== Canis lupus E2RCC8 (Uncharacterized protein) ==

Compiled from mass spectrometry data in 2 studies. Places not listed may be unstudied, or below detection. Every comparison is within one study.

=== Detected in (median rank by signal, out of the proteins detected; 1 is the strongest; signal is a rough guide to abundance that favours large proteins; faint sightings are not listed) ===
* cerebrospinal fluid — no. 14 of 1000 (1 study)
* mammary tumor — no. 45 of 2000 (1 study)

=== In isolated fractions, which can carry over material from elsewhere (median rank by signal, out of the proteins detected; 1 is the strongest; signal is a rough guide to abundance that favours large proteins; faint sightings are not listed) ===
* cerebrospinal fluid, depleted of abundant proteins — no. 8 of 1100 (1 study)
* cerebrospinal fluid, SEC fraction 5 — no. 21 of 1200 (1 study)
* cerebrospinal fluid, SEC fraction 4 — no. 44 of 1100 (1 study)
* cerebrospinal fluid, extracellular vesicles — no. 53 of 1300 (1 study)

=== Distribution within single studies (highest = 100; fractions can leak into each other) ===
* fractions of cerebrospinal fluid: depleted of abundant proteins 100, whole 71, SEC fraction 5 36, SEC fraction 4 12, down to extracellular vesicles 10

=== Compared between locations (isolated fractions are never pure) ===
* SEC fraction 3 (EV-enriched) vs intact CSF [pooled cerebrospinal fluid from dogs]: 7.3× lower (n=3)
* SEC fraction 3 vs SEC fraction 5 [pooled cerebrospinal fluid from dogs]: 4.5× lower (n=3)